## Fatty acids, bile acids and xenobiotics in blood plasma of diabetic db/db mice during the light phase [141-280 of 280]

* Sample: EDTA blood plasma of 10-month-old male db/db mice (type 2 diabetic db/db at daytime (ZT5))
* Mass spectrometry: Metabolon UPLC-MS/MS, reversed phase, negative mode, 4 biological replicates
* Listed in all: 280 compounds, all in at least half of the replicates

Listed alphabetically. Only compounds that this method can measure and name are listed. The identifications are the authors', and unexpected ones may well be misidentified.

Ferulic acid; Ferulic acid 4-sulfate; Genistein; Genistein glucuronide; Genistein sulfate; Glycerol; Glycocholic acid: detected in 3 of 4; Guaiacol sulfate; Hexadecanedioic acid; Hexanoylglycine; Hippuric acid; Histidine; Homovanillic acid sulfate: detected in 2 of 4; Hydroquinone sulfate; Hypoxanthine: detected in 2 of 4; Imidazolelactic acid; Indole-3-carboxylic acid; Indoleacetic acid; Indoleacetylglycine.
Indoleacrylic acid; Indoxyl glucuronide; Indoxyl sulfate; Inosine; Isobutyrylglycine; Isocaproylglycine: detected in 2 of 4; Isovaleric acid; Isovalerylglycine; Kynurenic acid; Linoleic acid; Linoleoyl ethanolamide; LPC 16:0; LPC 16:1; LPE 18:0; LPG 16:0; LPG 18:0; LPG 18:1; LPG 18:2; LPI 16:0.
LPI 18:0; LPI 18:1; LPI 18:2; LPI 20:4; LPS 18:2; Malic acid; Mead acid; Methyl 4-hydroxybenzoate sulfate; Methylparaben: detected in 2 of 4; MG 16:1; MG 18:1; MG 18:2; MG 18:3; MG 20:2; MG 20:3; MG 20:4; Myristic acid; N-Acetyl-2-aminooctanoic acid; N-Acetyl-beta-alanine.
N-Acetylcitrulline; N-Acetylhistidine; N-Acetylisoleucine; N-Acetylkynurenine; N-Acetylleucine; N-Acetylmethionine; N-Acetylmethionine sulfoxide; N-Acetylphenylalanine; N-Acetylpyrraline; N-Acetyltaurine; N-Acetylthreonine; N-Acetyltryptophan; N-Acetyltyrosine; N-Acetylvaline; N-delta-Acetylornithine; N-Formylmethionine; N-Formylphenylalanine; N-Linoleoyltaurine; N-Oleoyltaurine.
N-Palmitoyltaurine; N-Stearoyltaurine; N1-Methyl-2-pyridone-5-carboxamide; N2,N5-Diacetylornithine; N2,N6-Diacetyllysine; N6-Carbamoylthreonyladenosine; N6-Succinyladenosine; Nonadecanoic acid; o-Cresol sulfate: detected in 2 of 4; O-Sulfotyrosine; Octadecadienedioic acid; Octadecanedioic acid; Octadecenedioic acid; Oleic acid or Vaccenic acid; Ophthalmic acid: detected in 2 of 4; Oxalic acid; p-Cresol glucuronide; p-Cresol sulfate; Palmitic acid.
Palmitoleic acid; Pantothenic acid; Pentadecanoic acid; Phenol glucuronide; Phenol sulfate; Phenylacetic acid; Phenylacetylglutamic acid: detected in 3 of 4; Phenyllactic acid; Phenylpropionylglycine; Phenylpyruvic acid; Phosphocreatine; Phosphoenolpyruvic acid; Propionylglycine; Propylparaben: detected in 2 of 4; Pseudouridine; Pyroglutamic acid; Pyrraline; Riboflavin; S-Methylcysteine.
S-Methylglutathione; Sebacic acid; Sedoheptulose 7-phosphate; Stearic acid; Stearidonic acid; Suberic acid; Sulfate; Tartronic acid; Taurochenodeoxycholic acid; Taurocholic acid; Taurodeoxycholic acid; Taurohyodeoxycholic acid; Tauromuricholic acid; Tauroursodeoxycholic acid; Tetradecanedioic acid; Thymidine; Thymine; Thyroxine; Undecanedioic acid.
Uric acid; Uridine; Ursocholic acid: detected in 2 of 4; Ursodeoxycholic acid: detected in 3 of 4; Xanthine; Xanthosine; Xanthurenic acid.